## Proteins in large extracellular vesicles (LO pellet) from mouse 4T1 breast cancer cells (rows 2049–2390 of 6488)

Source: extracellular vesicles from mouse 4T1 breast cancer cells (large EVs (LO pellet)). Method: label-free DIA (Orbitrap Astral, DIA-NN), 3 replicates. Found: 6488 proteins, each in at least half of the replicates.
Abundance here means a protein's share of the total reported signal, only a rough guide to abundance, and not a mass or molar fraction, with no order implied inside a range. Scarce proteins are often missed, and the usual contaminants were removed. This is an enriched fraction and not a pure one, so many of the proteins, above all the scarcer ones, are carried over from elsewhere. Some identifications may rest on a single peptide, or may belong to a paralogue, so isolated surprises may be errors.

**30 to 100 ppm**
ATP-binding cassette sub-family D member 3 (Abcd3): known location: peroxisome; ATP-binding cassette sub-family F member 2 (Abcf2); Putative protein-lysine deacylase ABHD14B (Abhd14b): known location: cytoplasm and nucleus; Active breakpoint cluster region-related protein (Abr): known location: cell projection and dendritic spine; Acyl-coenzyme A thioesterase 13 (Acot13): known location: cytoplasm and cytosol; Acyl-coenzyme A thioesterase 2, mitochondrial (Acot2): known location: mitochondrion; Peroxisomal acyl-coenzyme A oxidase 2 (Acox2): known location: peroxisome; Actin, aortic smooth muscle (Acta2): known location: cytoplasm and cytoskeleton; Aminoacylase-1 (Acy1): known location: cytoplasm; Adenosine deaminase (Ada): known location: cell membrane and cell junction; ADP-ribosylhydrolase ARH3 (Adprs): known location: nucleus and cytoplasm; Proteasomal ubiquitin receptor ADRM1 (Adrm1): known location: cytoplasm and nucleus; Agrin (Agrn): known location: synapse and cell membrane; Aldehyde dehydrogenase family 16 member A1 (Aldh16a1); Anoctamin-1 (Ano1): known location: apical cell membrane and presynapse.
Acidic leucine-rich nuclear phosphoprotein 32 family member A (Anp32a): known location: nucleus and cytoplasm; Acidic leucine-rich nuclear phosphoprotein 32 family member E (Anp32e): known location: cytoplasm and nucleus; Amyloid beta A4 precursor protein-binding family B member 1-interacting protein (Apbb1ip): known location: cell membrane and cell projection; Amyloid-beta precursor protein (App): known location: cell membrane and membrane; Brefeldin A-inhibited guanine nucleotide-exchange protein 1 (Arfgef1): known location: cytoplasm and perinuclear region; Rho GTPase-activating protein 17 (Arhgap17): known location: membrane and cytoplasm; Rho GTPase-activating protein 27 (Arhgap27): known location: cytoplasm and membrane; Rho GDP-dissociation inhibitor 2 (Arhgdib): known location: cytoplasm and cytosol; Rho guanine nucleotide exchange factor 10-like protein (Arhgef10l): known location: cytoplasm; Armadillo repeat-containing protein 10 (Armc10): known location: endoplasmic reticulum and mitochondrion; Armadillo repeat-containing protein 8 (Armc8): known location: nucleus and cytoplasm; Arpin (Arpin): known location: cell projection and lamellipodium; Splicing regulator ARVCF (Arvcf): known location: cell junction and adherens junction; Arf-GAP with SH3 domain, ANK repeat and PH domain-containing protein 1 (Asap1): known location: cytoplasm and membrane; Arf-GAP with SH3 domain, ANK repeat and PH domain-containing protein 2 (Asap2): known location: cytoplasm and Golgi.
Copper transport protein ATOX1 (Atox1); Endoplasmic reticulum transmembrane helix translocase (Atp13a1): known location: endoplasmic reticulum; ATP synthase peripheral stalk subunit F6, mitochondrial (Atp5pf): known location: mitochondrion; V-type proton ATPase subunit S1 (Atp6ap1): known location: endoplasmic reticulum and cytoplasmic vesicle; Renin receptor (Atp6ap2): known location: endoplasmic reticulum and lysosome; BAG family molecular chaperone regulator 5 (Bag5); Apoptosis regulator BAX (Bax): known location: mitochondrion and cytoplasm; UPF0696 protein C11orf68 homolog (Bles03); 3'(2'),5'-bisphosphate nucleotidase 1 (Bpnt1); Golgi-resident adenosine 3',5'-bisphosphate 3'-phosphatase (Bpnt2): known location: Golgi; Cullin-associated NEDD8-dissociated protein 2 (Cand2): known location: nucleus; Caspase-8 (Casp8): known location: cytoplasm and nucleus; Cyclin-Y (Ccny): known location: cell membrane; Copper chaperone for superoxide dismutase (Ccs): known location: cytoplasm; Monocyte differentiation antigen CD14 (Cd14): known location: cell membrane and secreted.
Cell division cycle protein 16 homolog (Cdc16); Cyclin-dependent kinase 5 (Cdk5): known location: nucleus and cytoplasm; Cyclin-dependent kinase 6 (Cdk6): known location: cytoplasm and nucleus; Phosphatidate cytidylyltransferase 2 (Cds2): known location: endoplasmic reticulum; MICOS complex subunit Mic19 (Chchd3): known location: mitochondrion and cytoplasm; Calcium homeostasis endoplasmic reticulum protein (Cherp): known location: cytoplasm and perinuclear region; CDGSH iron-sulfur domain-containing protein 1 (Cisd1): known location: mitochondrion; CLIP-associating protein 2 (Clasp2): known location: cytoplasm and cytoskeleton; Calsyntenin-1 (Clstn1): known location: postsynaptic cell membrane and endoplasmic reticulum; CKLF-like MARVEL transmembrane domain-containing protein 4 (Cmtm4): known location: membrane; Protein cornichon homolog 4 (Cnih4): known location: membrane and endoplasmic reticulum; CCR4-NOT transcription complex subunit 9 (Cnot9): known location: nucleus and cytoplasm; Cytochrome c oxidase assembly factor 3 homolog, mitochondrial (Coa3): known location: mitochondrion; Conserved oligomeric Golgi complex subunit 4 (Cog4): known location: cytoplasm and cytosol; COMM domain-containing protein 3 (Commd3): known location: cytoplasm and nucleus.
Ubiquinone biosynthesis protein COQ9, mitochondrial (Coq9): known location: mitochondrion; CTD nuclear envelope phosphatase 1 (Ctdnep1): known location: endoplasmic reticulum and nucleus; Beta-catenin-like protein 1 (Ctnnbl1): known location: nucleus; Cullin-2 (Cul2): known location: nucleus; Cullin-4A (Cul4a); Protein CutA (Cuta); C-X-C motif chemokine 5 (Cxcl5): known location: secreted; Cytochrome b5 (Cyb5a): known location: endoplasmic reticulum and microsome membrane; Disheveled-associated activator of morphogenesis 1 (Daam1): known location: cytoplasm and cytoskeleton; DAZ-associated protein 1 (Dazap1): known location: cytoplasm and nucleus; Acyl-CoA-binding protein (Dbi): known location: endoplasmic reticulum and Golgi; Drebrin (Dbn1): known location: cytoplasm and cell projection; Nucleolar RNA helicase 2 (Ddx21): known location: nucleus and nucleolus; Protein DEK (Dek): known location: nucleus; D-glutamate cyclase, mitochondrial (Dglucy): known location: mitochondrion.
Disco-interacting protein 2 homolog A (Dip2a): known location: cell membrane and mitochondrion; Exosome complex exonuclease RRP44 (Dis3): known location: cytoplasm and nucleus; DnaJ homolog subfamily C member 10 (Dnajc10): known location: endoplasmic reticulum; Dolichol-phosphate mannosyltransferase subunit 3 (Dpm3): known location: endoplasmic reticulum; tRNA-dihydrouridine(20) synthase [NAD(P)+]-like (Dus2): known location: cytoplasm and endoplasmic reticulum; Dynein light chain Tctex-type 1 (Dynlt1): known location: Golgi and cytoplasm; Extracellular matrix protein 1 (Ecm1): known location: secreted and extracellular space; Ephrin-B1 (Efnb1): known location: cell membrane and membrane raft; EH domain-binding protein 1-like protein 1 (Ehbp1l1): known location: endosome and recycling endosome; Eukaryotic translation initiation factor 2-alpha kinase 3 (Eif2ak3): known location: endoplasmic reticulum; Translation initiation factor eIF2B subunit delta (Eif2b4): known location: cytoplasm and cytosol; Eukaryotic translation initiation factor 4H (Eif4h): known location: cytoplasm and perinuclear region; ER membrane protein complex subunit 2 (Emc2): known location: endoplasmic reticulum; Erbin (Erbin): known location: cell junction and hemidesmosome; Electron transfer flavoprotein subunit alpha, mitochondrial (Etfa): known location: mitochondrion.
Exocyst complex component 2 (Exoc2): known location: midbody and midbody ring; Exocyst complex component 5 (Exoc5): known location: cytoplasm and midbody; Exocyst complex component 6B (Exoc6b); Exocyst complex component 7 (Exoc7): known location: cytoplasm and cytosol; Exosome complex component RRP46 (Exosc5): known location: nucleus and nucleolus; Exosome complex component RRP43 (Exosc8): known location: cytoplasm and nucleus; FAS-associated factor 2 (Faf2): known location: cytoplasm and lipid droplet; Protein FAM98B (Fam98b): known location: nucleus and cytoplasm; Tumor necrosis factor receptor superfamily member 6 (Fas): known location: cell membrane and membrane raft; Ubiquitin-like FUBI-ribosomal protein eS30 fusion protein (Fau): known location: nucleus and cytoplasm; F-box/LRR-repeat protein 20 (Fbxl20): known location: cytoplasm; FHF complex subunit HOOK interacting protein 2A (Fhip2a); Filamin A-interacting protein 1-like (Filip1l): known location: cytoplasm and membrane; Focadhesin (Focad): known location: cell junction and focal adhesion; FXYD domain-containing ion transport regulator 5 (Fxyd5): known location: cell membrane and basolateral cell membrane.
UDP-glucose 4-epimerase (Gale); Lysosomal acid glucosylceramidase (Gba1): known location: lysosome; Glutamate--cysteine ligase regulatory subunit (Gclm); Rab GDP dissociation inhibitor alpha (Gdi1): known location: cytoplasm and Golgi; ARF GTPase-activating protein GIT1 (Git1): known location: cytoplasm and presynapse; Glomulin (Glmn); Glia maturation factor beta (Gmfb); Mannose-1-phosphate guanylyltransferase regulatory subunit alpha (Gmppa): known location: cytoplasm; Mannose-1-phosphate guanylyltransferase catalytic subunit beta (Gmppb): known location: cytoplasm; Golgi phosphoprotein 3 (Golph3): known location: Golgi and mitochondrion; Vesicle transport protein GOT1B (Golt1b): known location: Golgi; GPN-loop GTPase 3 (Gpn3); Progranulin (Grn): known location: secreted and lysosome; Glycogen [starch] synthase, muscle (Gys1); Histone H1.0 (H1-0): known location: nucleus and chromosome.
H-2 class I histocompatibility antigen, Q8 alpha chain (H2-Q8): known location: membrane; Histocompatibility antigen 60b (H60b): known location: cell membrane; Very-long-chain (3R)-3-hydroxyacyl-CoA dehydratase 2 (Hacd2): known location: endoplasmic reticulum; Trifunctional enzyme subunit alpha, mitochondrial (Hadha): known location: mitochondrion; Host cell factor 1 (Hcfc1): known location: nucleus and cytoplasm; Haloacid dehalogenase-like hydrolase domain-containing protein 2 (Hdhd2); Probable E3 ubiquitin-protein ligase HERC4 (Herc4): known location: cytoplasm and cytosol; 3-hydroxyisobutyrate dehydrogenase, mitochondrial (Hibadh): known location: mitochondrion; High mobility group protein B3 (Hmgb3): known location: nucleus and chromosome; Hydroxymethylglutaryl-CoA synthase, cytoplasmic (Hmgcs1): known location: cytoplasm; Heat shock 70 kDa protein 4L (Hspa4l): known location: cytoplasm and nucleus; Hsp70-binding protein 1 (Hspbp1); Interferon-activable protein 202 (Ifi202): known location: cytoplasm and nucleus; Interferon-related developmental regulator 1 (Ifrd1); Immunoglobulin-binding protein 1 (Igbp1): known location: cytoplasm.
Interleukin-10 receptor subunit beta (Il10rb): known location: membrane; 2-hydroxyacyl-CoA lyase 2 (Ilvbl): known location: endoplasmic reticulum; Inositol monophosphatase 2 (Impa2): known location: cytoplasm; T-cell immunomodulatory protein (Itfg1): known location: secreted and membrane; Integral membrane protein 2B (Itm2b): known location: Golgi and cell membrane; Integral membrane protein 2C (Itm2c): known location: lysosome and cell membrane; Intersectin-2 (Itsn2): known location: cytoplasm; Kinesin-like protein KIF14 (Kif14): known location: nucleus and cytoplasm; Kinesin-like protein KIF20B (Kif20b): known location: nucleus and cytoplasm; Kinesin light chain 1 (Klc1): known location: cell projection and growth cone; Importin subunit alpha-3 (Kpna4): known location: cytoplasm and nucleus; Endoribonuclease LACTB2 (Lactb2): known location: mitochondrion; Ragulator complex protein LAMTOR4 (Lamtor4): known location: lysosome; Lipid droplet-associated hydrolase (Ldah): known location: lipid droplet and endoplasmic reticulum; Lysophospholipid acyltransferase 5 (Lpcat3): known location: endoplasmic reticulum.
Acyl-CoA:lysophosphatidylglycerol acyltransferase 1 (Lpgat1): known location: endoplasmic reticulum; Leucine-rich repeat-containing protein 47 (Lrrc47); Volume-regulated anion channel subunit LRRC8D (Lrrc8d): known location: cell membrane and endoplasmic reticulum; Large subunit GTPase 1 homolog (Lsg1): known location: cytoplasm and endoplasmic reticulum; U6 snRNA-associated Sm-like protein LSm8 (Lsm8): known location: nucleus; Putative RNA-binding protein Luc7-like 2 (Luc7l2): known location: nucleus and nucleoplasm; Dolichyl-diphosphooligosaccharide--protein glycosyltransferase subunit MAGT1 (Magt1): known location: cell membrane and endoplasmic reticulum; Mannosyl-oligosaccharide 1,2-alpha-mannosidase IB (Man1a2): known location: Golgi; Dual specificity mitogen-activated protein kinase kinase 1 (Map2k1): known location: cytoplasm and cytoskeleton; Acyl-coenzyme A thioesterase MBLAC2 (Mblac2): known location: endoplasmic reticulum and cell membrane; LRP chaperone MESD (Mesd): known location: endoplasmic reticulum; Lysosomal dipeptide transporter MFSD1 (Mfsd1): known location: lysosome; Alpha-1,3-mannosyl-glycoprotein 2-beta-N-acetylglucosaminyltransferase (Mgat1): known location: Golgi and cytoplasm; Transport and Golgi organization protein 1 homolog (Mia3): known location: endoplasmic reticulum; MICOS complex subunit MIC13 (Micos13): known location: mitochondrion.
Myosin phosphatase Rho-interacting protein (Mprip): known location: cytoplasm and cytoskeleton; 3-mercaptopyruvate sulfurtransferase (Mpst): known location: cytoplasm and mitochondrion; Maestro heat-like repeat-containing protein family member 1 (Mroh1): known location: lysosome; Small ribosomal subunit protein mS22 (Mrps22): known location: mitochondrion; Small ribosomal subunit protein mS34 (Mrps34): known location: mitochondrion; Mitochondrial carrier homolog 1 (Mtch1): known location: mitochondrion; Cytochrome c oxidase subunit 1 (Mtco1): known location: mitochondrion; Multivesicular body subunit 12B (Mvb12b): known location: endosome and late endosome membrane; E3 ubiquitin-protein ligase MYCBP2 (Mycbp2): known location: nucleus and cell projection; N-alpha-acetyltransferase 35, NatC auxiliary subunit (Naa35): known location: cytoplasm; NEDD8-activating enzyme E1 regulatory subunit (Nae1): known location: cell membrane; Gamma-soluble NSF attachment protein (Napg): known location: membrane and Golgi; Neurobeachin (Nbea): known location: membrane and endomembrane system; Condensin complex subunit 1 (Ncapd2): known location: nucleus and cytoplasm; Nuclear cap-binding protein subunit 1 (Ncbp1): known location: nucleus and cytoplasm.
Cytoplasmic protein NCK2 (Nck2): known location: cytoplasm and endoplasmic reticulum; NADH dehydrogenase [ubiquinone] flavoprotein 2, mitochondrial (Ndufv2): known location: mitochondrion; E3 ubiquitin-protein ligase NEDD4 (Nedd4): known location: cytoplasm and nucleus; E3 ubiquitin-protein ligase NEDD4-like (Nedd4l): known location: cytoplasm and Golgi; NHL repeat-containing protein 2 (Nhlrc2): known location: cytoplasm and cytosol; NIF3-like protein 1 (Nif3l1): known location: cytoplasm and nucleus; Nipped-B-like protein (Nipbl): known location: nucleus and chromosome; Omega-amidase NIT2 (Nit2): known location: cytoplasm; NmrA-like family domain-containing protein 1 (Nmral1): known location: cytoplasm and perinuclear region; Neurogenic locus notch homolog protein 2 (Notch2): known location: cell membrane and nucleus; NAD(P)H dehydrogenase [quinone] 1 (Nqo1): known location: cytoplasm and cytosol; Nuclear pore complex protein Nup155 (Nup155): known location: nucleus and nuclear pore complex; 2'-5'-oligoadenylate synthase-like protein 2 (Oasl2); UDP-N-acetylglucosamine--peptide N-acetylglucosaminyltransferase 110 kDa subunit (Ogt): known location: cytoplasm and nucleus; ORM1-like protein 3 (Ormdl3): known location: endoplasmic reticulum.
Protein-arginine deiminase type-1 (Padi1): known location: cytoplasm; Protein PALS1 (Pals1): known location: Golgi and cell membrane; Partitioning defective 3 homolog (Pard3): known location: cytoplasm and endomembrane system; Poly [ADP-ribose] polymerase 1 (Parp1): known location: chromosome and nucleus; Protein mono-ADP-ribosyltransferase PARP12 (Parp12): known location: nucleus and Golgi; Protein mono-ADP-ribosyltransferase PARP9 (Parp9): known location: cytoplasm and cytosol; InaD-like protein (Patj): known location: cell junction and tight junction; Prenylcysteine oxidase 1-like (Pcyox1l): known location: secreted; Ethanolamine-phosphate cytidylyltransferase (Pcyt2); 28 kDa heat- and acid-stable phosphoprotein (Pdap1); Phosducin-like protein (Pdcl): known location: cell projection and cilium; Proline-, glutamic acid- and leucine-rich protein 1 (Pelp1): known location: nucleus and nucleolus; Serine/threonine-protein phosphatase PGAM5, mitochondrial (Pgam5): known location: mitochondrion; GPI inositol-deacylase (Pgap1): known location: endoplasmic reticulum; Phosphoacetylglucosamine mutase (Pgm3).
Glycerol-3-phosphate phosphatase (Pgp); Phosphorylase b kinase regulatory subunit beta (Phkb): known location: cell membrane; Phosphatidylinositol 4-kinase type 2-alpha (Pi4k2a): known location: Golgi and membrane raft; Phosphatidylinositol 4-kinase type 2-beta (Pi4k2b): known location: cytoplasm and cytosol; Polymeric immunoglobulin receptor (Pigr): known location: cell membrane and secreted; GPI-anchor transamidase component PIGT (Pigt): known location: endoplasmic reticulum; Serine/threonine-protein kinase N1 (Pkn1): known location: cytoplasm and nucleus; Serine/threonine-protein kinase N2 (Pkn2): known location: cytoplasm and nucleus; Platelet-activating factor acetylhydrolase (Pla2g7): known location: secreted and extracellular space; Perilipin-3 (Plin3): known location: lipid droplet and endosome membrane; Pyridoxal phosphate homeostasis protein (Plpbp); Pleiotropic regulator 1 (Plrg1): known location: nucleus; Phospholipid scramblase 2 (Plscr2): known location: membrane; Phosphomannomutase 2 (Pmm2): known location: cytoplasm; Mitochondrial-processing peptidase subunit beta (Pmpcb): known location: mitochondrion.
Protein O-glucosyltransferase 1 (Poglut1): known location: endoplasmic reticulum; Protein O-linked-mannose beta-1,4-N-acetylglucosaminyltransferase 2 (Pomgnt2): known location: endoplasmic reticulum; Liprin-beta-1 (Ppfibp1): known location: cytoplasm and cell cortex; Serine/threonine-protein phosphatase PP1-gamma catalytic subunit (Ppp1cc): known location: cytoplasm and nucleus; Protein phosphatase 1 regulatory subunit 12A (Ppp1r12a): known location: cytoplasm and cytoskeleton; Protein phosphatase 1 regulatory subunit 12B (Ppp1r12b): known location: cytoplasm and cytoskeleton; Serine/threonine-protein phosphatase 2A 56 kDa regulatory subunit alpha isoform (Ppp2r5a): known location: cytoplasm and nucleus; Serine/threonine-protein phosphatase 2A 56 kDa regulatory subunit gamma isoform (Ppp2r5c): known location: nucleus and chromosome; Serine/threonine-protein phosphatase 2B catalytic subunit beta isoform (Ppp3cb): known location: cytoplasm; Serine/threonine-protein phosphatase 5 (Ppp5c): known location: nucleus and cytoplasm; cAMP-dependent protein kinase type I-alpha regulatory subunit (Prkar1a): known location: cell membrane; cAMP-dependent protein kinase type II-beta regulatory subunit (Prkar2b): known location: cytoplasm and cell membrane; Protein kinase C iota type (Prkci): known location: cytoplasm and membrane; Proteasome subunit beta type-9 (Psmb9): known location: cytoplasm and nucleus; 26S proteasome non-ATPase regulatory subunit 9 (Psmd9).
Protein tyrosine phosphatase type IVA 1 (Ptp4a1): known location: cell membrane and early endosome; Tyrosine-protein phosphatase non-receptor type 6 (Ptpn6): known location: cytoplasm and nucleus; Peroxidasin homolog (Pxdn): known location: secreted and extracellular space; Pyrroline-5-carboxylate reductase 3 (Pycr3): known location: cytoplasm; Ras-related protein Rab-27B (Rab27b): known location: membrane and late endosome; Ras-related protein Rab-3D (Rab3d): known location: cell membrane; Rab3 GTPase-activating protein non-catalytic subunit (Rab3gap2): known location: cytoplasm and endoplasmic reticulum; Rab GTPase-activating protein 1 (Rabgap1): known location: cytoplasm and cytosol; Rab-like protein 3 (Rabl3); E3 SUMO-protein ligase RanBP2 (Ranbp2): known location: nucleus and nuclear pore complex; Ran-binding protein 3 (Ranbp3): known location: cytoplasm and nucleus; Ras-related protein Rap-2c (Rap2c): known location: cytoplasm and recycling endosome membrane; Ras GTPase-activating protein 2 (Rasa2): known location: cell membrane; Ras GTPase-activating protein 3 (Rasa3); RNA-binding protein 12 (Rbm12): known location: nucleus.
REST corepressor 1 (Rcor1): known location: nucleus; Rho-related GTP-binding protein RhoB (Rhob): known location: late endosome membrane and cell membrane; Ras and Rab interactor 1 (Rin1): known location: cytoplasm and membrane; mRNA cap guanine-N(7) methyltransferase (Rnmt): known location: nucleus; Regulation of nuclear pre-mRNA domain-containing protein 1B (Rprd1b): known location: nucleus; Protein S100-A13 (S100a13): known location: cytoplasm and secreted; Small COPII coat GTPase SAR1A (Sar1a): known location: endoplasmic reticulum and Golgi; Myotubularin-related protein 5 (Sbf1): known location: cytoplasm and perinuclear region; Secernin-2 (Scrn2); Succinate dehydrogenase cytochrome b560 subunit, mitochondrial (Sdhc): known location: mitochondrion; Protein transport protein Sec61 subunit gamma (Sec61g): known location: endoplasmic reticulum; O-phosphoseryl-tRNA(Sec) selenium transferase (Sepsecs): known location: cytoplasm; Serine incorporator 3 (Serinc3): known location: cell membrane and Golgi; Superkiller complex protein 8 (Skic8): known location: nucleus and cytoplasm; Natural resistance-associated macrophage protein 2 (Slc11a2): known location: Golgi and early endosome membrane.
Mitochondrial dicarboxylate carrier (Slc25a10): known location: mitochondrion; Mitochondrial glutamate carrier 1 (Slc25a22): known location: mitochondrion; Proton-coupled zinc antiporter SLC30A1 (Slc30a1): known location: cell membrane and basolateral cell membrane; Acetyl-coenzyme A transporter 1 (Slc33a1): known location: endoplasmic reticulum; Adenosine 3'-phospho 5'-phosphosulfate transporter 1 (Slc35b2): known location: Golgi; Zinc transporter ZIP4 (Slc39a4): known location: cell membrane and recycling endosome membrane; Sodium/hydrogen exchanger 1 (Slc9a1): known location: cell membrane and basolateral cell membrane; Sodium/hydrogen exchanger 6 (Slc9a6): known location: endosome membrane and recycling endosome membrane; SWI/SNF-related matrix-associated actin-dependent regulator of chromatin subfamily A member 5 (Smarca5): known location: nucleus and chromosome; SWI/SNF complex subunit SMARCC1 (Smarcc1): known location: nucleus and cytoplasm; E3 ubiquitin-protein ligase SMURF2 (Smurf2): known location: nucleus and cytoplasm; Protein-lysine N-trimethyltransferase SMYD5 (Smyd5): known location: cytoplasm; Vacuolar-sorting protein SNF8 (Snf8): known location: cytoplasm and endosome membrane; Protein spinster homolog 1 (Spns1): known location: lysosome; SPRY domain-containing protein 7 (Spryd7).
SRSF protein kinase 1 (Srpk1): known location: cytoplasm and nucleus; Signal transducing adapter molecule 1 (Stam): known location: cytoplasm and early endosome membrane; START domain-containing protein 10 (Stard10): known location: cell projection and cilium; Signal transducer and transcription activator 6 (Stat6): known location: cytoplasm and nucleus; Stimulator of interferon genes protein (Sting1): known location: endoplasmic reticulum and cytoplasm; Serine/threonine-protein kinase 10 (Stk10): known location: cell membrane; Striatin (Strn): known location: cytoplasm and membrane; Nesprin-1 (Syne1): known location: nucleus and cytoplasm; Tapasin-related protein (Tapbpl): known location: cell membrane and endoplasmic reticulum; Threonine--tRNA ligase, mitochondrial (Tars2): known location: mitochondrion; Tubulin-specific chaperone D (Tbcd): known location: cell junction and tight junction; Transcription elongation regulator 1 (Tcerg1): known location: nucleus; THO complex subunit 1 (Thoc1): known location: nucleus and nucleoplasm; THO complex subunit 5 homolog (Thoc5): known location: nucleus and cytoplasm; THUMP domain-containing protein 1 (Thumpd1).
Mitochondrial import inner membrane translocase subunit Tim22 (Timm22): known location: mitochondrion; Mitochondrial import inner membrane translocase subunit TIM44 (Timm44): known location: mitochondrion; Mitochondrial import inner membrane translocase subunit TIM50 (Timm50): known location: mitochondrion; Transmembrane emp24 domain-containing protein 1 (Tmed1): known location: cell membrane and endoplasmic reticulum; Transmembrane protein 132A (Tmem132a): known location: Golgi and endoplasmic reticulum; Transmembrane protein 192 (Tmem192): known location: lysosome and late endosome; Transmembrane protein 65 (Tmem65): known location: cell membrane and mitochondrion; 182 kDa tankyrase-1-binding protein (Tnks1bp1): known location: nucleus and cytoplasm; Target of Myb1 membrane trafficking protein (Tom1): known location: cytoplasm and endosome membrane; DNA topoisomerase 1 (Top1): known location: nucleus and nucleolus; Trafficking protein particle complex subunit 3 (Trappc3): known location: Golgi and endoplasmic reticulum; Trafficking protein particle complex subunit 4 (Trappc4): known location: postsynaptic cell membrane and Golgi; Trafficking protein particle complex subunit 6B (Trappc6b): known location: Golgi and endoplasmic reticulum; Telomerase RNA component interacting RNase (Trir); Mitochondrial tRNA-specific 2-thiouridylase 1 (Trmu): known location: mitochondrion.
Translin-associated protein X (Tsnax): known location: cytoplasm and perinuclear region; Protein tweety homolog 3 (Ttyh3): known location: cell membrane; Gamma-tubulin complex component 4 (Tubgcp4): known location: cytoplasm and cytoskeleton; Twinfilin-1 (Twf1): known location: cytoplasm and cytoskeleton; Twinfilin-2 (Twf2): known location: cytoplasm and cytoskeleton; Alpha-taxilin (Txlna); Thioredoxin domain-containing protein 17 (Txndc17): known location: cytoplasm; U2 snRNP-associated SURP motif-containing protein (U2surp): known location: nucleus; Ubiquitin-conjugating enzyme E2 Z (Ube2z): known location: cytoplasm and nucleus; Ubiquitin domain-containing protein 1 (Ubtd1); E3 UFM1-protein ligase 1 (Ufl1): known location: endoplasmic reticulum and cytoplasm; Ubiquitin-fold modifier 1 (Ufm1): known location: nucleus and cytoplasm; Protein unc-13 homolog D (Unc13d): known location: cytoplasm and membrane; Cytochrome b-c1 complex subunit 6, mitochondrial (Uqcrh): known location: mitochondrion; USP6 N-terminal-like protein (Usp6nl): known location: Golgi and cytoplasmic vesicle.
Vesicle-associated membrane protein-associated protein B (Vapb): known location: endoplasmic reticulum; Vasodilator-stimulated phosphoprotein (Vasp): known location: cytoplasm and cytoskeleton; VPS35 endosomal protein-sorting factor-like (Vps35l): known location: membrane and endosome; Vacuolar protein sorting-associated protein 37C (Vps37c): known location: late endosome membrane; Vacuolar protein sorting-associated protein VTA1 homolog (Vta1): known location: cytoplasm and endosome membrane; WW domain-binding protein 2 (Wbp2): known location: cytoplasm and nucleus; WD repeat-containing protein 11 (Wdr11): known location: cytoplasm and cytoskeleton; WD repeat domain phosphoinositide-interacting protein 2 (Wipi2): known location: preautophagosomal structure membrane; Serine/threonine-protein kinase WNK1 (Wnk1): known location: cytoplasm and nucleus; Exportin-6 (Xpo6): known location: nucleus and cytoplasm; Protein YIPF5 (Yipf5): known location: Golgi and cytoplasmic vesicle; ATP-dependent zinc metalloprotease YME1L1 (Yme1l1): known location: mitochondrion.